# Them7 (Novel Thioesterase superfamily domain and Saposin A-type domain containing protein (0610012H03Rik)) in Mus musculus

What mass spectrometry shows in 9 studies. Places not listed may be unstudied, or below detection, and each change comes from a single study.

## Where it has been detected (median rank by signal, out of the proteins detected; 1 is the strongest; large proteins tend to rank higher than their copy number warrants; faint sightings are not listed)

* kidney  rank 2300 of 6200 (6 studies, 680 to 5000)
* kidney tubules  rank 3000 of 6100 (2 studies, 2800 to 3100)
* brain  rank 6900 of 11000 (1 study)

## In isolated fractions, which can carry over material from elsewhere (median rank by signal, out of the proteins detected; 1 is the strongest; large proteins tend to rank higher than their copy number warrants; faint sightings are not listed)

* kidney, nuclear extract  rank 1200 of 7200 (1 study)

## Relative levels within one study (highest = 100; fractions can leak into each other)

* kidney 100, liver 25, brain 17
* kidney 100

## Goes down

* kidney of adult mice; unilateral ureteral obstruction vs sham operation: 13-fold (n=5)

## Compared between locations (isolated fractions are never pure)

* Mus musculus; kidney vs brain: 5.7-fold higher (n=2)
* Mus musculus nuclear extract; kidney vs liver, ZT4: quantified only in Kidney ZT4 (n=3)
* Mus musculus nuclear extract; kidney vs liver, ZT10: quantified only in Kidney ZT10 (n=3)